Title: SRSF9 – Uncharacterized protein in Sus scrofa [F1RJJ0]

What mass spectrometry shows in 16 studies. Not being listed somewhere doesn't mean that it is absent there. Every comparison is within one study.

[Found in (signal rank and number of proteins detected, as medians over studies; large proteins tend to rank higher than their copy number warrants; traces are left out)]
- pancreatic ductal organoids	#800 of 8300 (1 study)
- granulosa cells	#770 of 4300 (1 study)
- endometrium	#1000 of 5100 (1 study)
- pancreas	#1200 of 6500 (2 studies, 1000 to 1500)
- liver	#1300 of 5600 (1 study)
- ileum	#1000 of 3300 (1 study)
- duodenum	#1400 of 3500 (1 study)
- airway leukocytes	#1200 of 2400 (1 study)
- jejunum	#1500 of 3500 (1 study)
- distal colon	#1400 of 3200 (1 study)
- peripheral blood mononuclear cells	#1400 of 2800 (1 study)
- IPEC-J2 cells (Sus scrofa with Salmonella enterica)	#1200 of 2100 (1 study)
- cecum	#1700 of 3500 (1 study)
- lung	#2000 of 4600 (1 study)
- skeletal muscle	#1800 of 3000 (1 study)
- longissimus dorsi muscle	#2500 of 5100 (1 study)
- proximal colon	#2100 of 3500 (1 study)
- lung	#2300 of 4200 (2 studies, 1400 to 3300)
- anterior pituitary cells	#3200 of 6400 (1 study)
- left atrium	#3600 of 5200 (1 study)